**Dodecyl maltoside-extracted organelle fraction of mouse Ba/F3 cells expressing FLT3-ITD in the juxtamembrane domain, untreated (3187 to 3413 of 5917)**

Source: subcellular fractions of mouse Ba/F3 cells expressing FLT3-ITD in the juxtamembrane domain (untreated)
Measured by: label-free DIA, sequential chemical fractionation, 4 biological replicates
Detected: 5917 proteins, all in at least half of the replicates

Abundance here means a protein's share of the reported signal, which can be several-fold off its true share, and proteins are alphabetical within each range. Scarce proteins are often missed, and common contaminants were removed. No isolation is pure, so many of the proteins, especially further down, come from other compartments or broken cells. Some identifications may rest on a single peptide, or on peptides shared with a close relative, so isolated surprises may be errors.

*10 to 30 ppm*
1600014C10Rik
3110082I17Rik
4933434E20Rik
Abca3  known location: endosome and multivesicular body membrane
Abcb11  known location: apical cell membrane and recycling endosome membrane
Abhd14a  known location: cytoplasm and membrane
Abhd15  known location: secreted
Acaca  known location: cytoplasm and cytosol
Acap1  known location: recycling endosome membrane
Ada  known location: cell membrane and cell junction
Adsl
Agfg1  known location: nucleus and cytoplasmic vesicle
Akap8  known location: nucleus and nucleolus
Alg10b  known location: endoplasmic reticulum
Anxa3
Ap3b1  known location: cytoplasmic vesicle and clathrin-coated vesicle membrane
Apbb1ip  known location: cell membrane and cell projection
Arhgef12  known location: cytoplasm and membrane
Arl5a
Arrb2  known location: cytoplasm and nucleus
Asf1b  known location: nucleus and cytoplasm
Atg7  known location: cytoplasm and preautophagosomal structure
Atp5po  known location: mitochondrion
Atrnl1  known location: cell membrane
Bccip  known location: nucleus and cytoplasm
Bid  known location: cytoplasm and mitochondrion
Bpnt1
Bud31  known location: nucleus
C2cd5  known location: cytoplasmic vesicle membrane and cytoplasm
Cab39l
Casp6  known location: cytoplasm and nucleus
Cast
Cd300lf  known location: cell membrane
Cdk17
Cdk6  known location: cytoplasm and nucleus
Cdk9  known location: nucleus and cytoplasm
Cdkn2aip  known location: nucleus and nucleoplasm
Cenpf
Cep83  known location: cytoplasm and cytoskeleton
Chic2  known location: membrane and Golgi
Chtf8  known location: nucleus
Ciao2b  known location: nucleus and cytoplasm
Ckap5  known location: cytoplasm and cytoskeleton
Clec12a  known location: cell membrane
Clu  known location: secreted and nucleus
Cnot9  known location: nucleus and cytoplasm
Cog1  known location: Golgi
Cog2  known location: Golgi
Cog7  known location: Golgi
Col4a3bp
Cpne3  known location: nucleus and cytoplasm
Cpsf7  known location: nucleus and cytoplasm
Crim1  known location: membrane
Csnk2a2  known location: nucleus and cytoplasm
Cstf1  known location: nucleus
Ctr9  known location: nucleus
Cul2  known location: nucleus
Cyp4f16
Dcaf8  known location: nucleus and cytoplasm
Dctn6  known location: cytoplasm and cytoskeleton
Ddx23
Ddx24  known location: cytoplasm and nucleus
Ddx56  known location: nucleus and nucleolus
Dnajb1  known location: cytoplasm and nucleus
Dnajc4  known location: membrane
Dnm1l  known location: cytoplasm and cytosol
Ecpas  known location: endoplasmic reticulum and endosome
Eif1ax  known location: cytoplasm
Elf1  known location: nucleus
Enoph1  known location: cytoplasm and nucleus
Entpd4  known location: cytoplasmic vesicle and autophagosome membrane
Eny2  known location: nucleus and nucleoplasm
Esf1  known location: nucleus and nucleolus
Exosc1  known location: nucleus and nucleolus
Faf1  known location: nucleus
Fahd2a  known location: mitochondrion
Farsb  known location: cytoplasm
Gabarapl1  known location: cytoplasmic vesicle and autophagosome
Galnt10  known location: Golgi
Gda
Gnl2  known location: nucleus and nucleolus
Gnptg  known location: secreted and Golgi
Gpat4  known location: endoplasmic reticulum
Gpx4  known location: mitochondrion and cytoplasm
Gzmc  known location: cytolytic granule
Hgs  known location: cytoplasm and early endosome membrane
Hlcs  known location: cytoplasm and mitochondrion
Hmgcs1  known location: cytoplasm
Hps1
Hsbp1  known location: nucleus
Hspa2  known location: cytoplasm and cytoskeleton
Hspa4l  known location: cytoplasm and nucleus
Hyi
Impa2  known location: cytoplasm
Itgb3  known location: cell membrane and cell projection
Itpa  known location: cytoplasm
Knop1  known location: nucleus and nucleolus
Lcp2  known location: cytoplasm
Lig1  known location: nucleus
Macf1
Mat2b
Mblac2  known location: endoplasmic reticulum and cell membrane
Mmgt2  known location: Golgi and early endosome membrane
Mospd1  known location: endoplasmic reticulum and Golgi
Mroh1  known location: lysosome
Mta1  known location: nucleus and cytoplasm
Mycbp  known location: cytoplasm and nucleus
Myh14
Myo1c  known location: cytoplasm and nucleus
Naa40  known location: cytoplasm and nucleus
Ncbp3  known location: nucleus and cytoplasm
Nckap1l  known location: membrane and cytoplasm
Ndufaf6  known location: mitochondrion
Nmt2  known location: cytoplasm and membrane
Nol6  known location: nucleus and nucleolus
Nr2c2  known location: nucleus
Nt5c  known location: cytoplasm
Nup58  known location: nucleus and nuclear pore complex
Nvl  known location: nucleus and nucleolus
Nxpe5
Ormdl2  known location: endoplasmic reticulum
Pds5b  known location: nucleus
Pecr  known location: peroxisome
Pelo  known location: cytoplasm
Pex11b  known location: peroxisome
Pfdn4
Pglyrp2  known location: secreted and membrane
Phpt1  known location: cytoplasm
Pitpna  known location: cytoplasm and nucleus
Pkmyt1  known location: endoplasmic reticulum and Golgi
Pnkp  known location: nucleus
Pno1  known location: nucleus and nucleolus
Pold1  known location: nucleus
Ppp1cb  known location: cytoplasm and nucleus
Pradc1  known location: secreted
Prpf38b  known location: nucleus
Psmb5  known location: cytoplasm and nucleus
Psme3  known location: nucleus and cytoplasm
Ptpn11  known location: cytoplasm
Ptprs  known location: cell membrane and cell projection
Pum1  known location: cytoplasm and p-body
Pycr1  known location: mitochondrion
Pym1  known location: cytoplasm and nucleus
Qars
Rab19  known location: cell membrane
Rad21  known location: nucleus and chromosome
Rassf1  known location: cytoplasm and cytoskeleton
Rbm42  known location: nucleus and cytoplasm
Rbm6
Rbx1  known location: cytoplasm and nucleus
Rcl1  known location: nucleus and nucleolus
Rfc1  known location: nucleus
Rif1  known location: nucleus and chromosome
Riox2  known location: nucleus and nucleolus
Rnaseh2a  known location: nucleus
Rnf11  known location: early endosome and recycling endosome
Rnf145  known location: endoplasmic reticulum
Rnmt  known location: nucleus
Rnpep  known location: secreted
Rpa2  known location: nucleus and pml body
Rpf2  known location: nucleus and nucleolus
Rptor  known location: cytoplasm and lysosome
Rrm1  known location: cytoplasm
Rrp36  known location: nucleus and nucleolus
Rrp9  known location: nucleus and nucleolus
Sap30bp  known location: nucleus
Sbds  known location: cytoplasm and nucleus
Scaf8  known location: nucleus
Sec13  known location: cytoplasmic vesicle and copii-coated vesicle membrane
Sec24d
Selenoi  known location: endoplasmic reticulum
Sep-01
Sephs1  known location: cell membrane and nucleus
Sf3a2  known location: nucleus
Sin3a  known location: nucleus and nucleolus
Slc12a4  known location: cell membrane
Slc25a26  known location: mitochondrion
Slc35c2  known location: Golgi and endoplasmic reticulum
Slc36a1  known location: cell membrane and apical cell membrane
Slc38a10  known location: membrane
Slc5a6  known location: cell membrane and apical cell membrane
Smarca4  known location: nucleus
Smim14  known location: endoplasmic reticulum
Smpd1  known location: lysosome and lipid droplet
Spata5
Sppl2b  known location: cell membrane and Golgi
Stam  known location: cytoplasm and early endosome membrane
Stk16  known location: cytoplasm and perinuclear region
Stmn2  known location: cytoplasm and perinuclear region
Stx17  known location: endoplasmic reticulum and smooth endoplasmic reticulum membrane
Supt5h  known location: nucleus
Susd1
Taf15
Tal1  known location: nucleus
Tbc1d23  known location: Golgi and cytoplasmic vesicle
Tbc1d2b  known location: early endosome
Tbl3  known location: nucleus and nucleolus
Tcn2  known location: secreted
Tenm1  known location: cell membrane and cytoplasm
Tfr2  known location: cell membrane and cytoplasm
Tgfbr1  known location: cell membrane and cell junction
Tgoln1  known location: cell membrane and Golgi
Timm8b  known location: mitochondrion
Tma16  known location: nucleus
Tmem147  known location: endoplasmic reticulum and nucleus
Tmem242  known location: mitochondrion
Tor2a
Tpst2  known location: Golgi
Traf3ip3  known location: cell membrane and Golgi
Trim56  known location: cytoplasm
Trip13
Tspan5  known location: cell membrane
Txndc11  known location: endoplasmic reticulum
Txndc17  known location: cytoplasm
Tyrobp  known location: cell membrane
Ubfd1
Umps
Usp15  known location: cytoplasm and nucleus
Vbp1  known location: cytoplasm and nucleus
Vps16  known location: late endosome membrane and lysosome
Vps18  known location: late endosome membrane and lysosome
Wapl  known location: nucleus and chromosome
Wtap  known location: nucleus and nucleoplasm
Xrcc1  known location: nucleus and chromosome
Ythdc1  known location: nucleus
Znf385a  known location: cytoplasm and nucleus
Zpr1  known location: nucleus and cytoplasm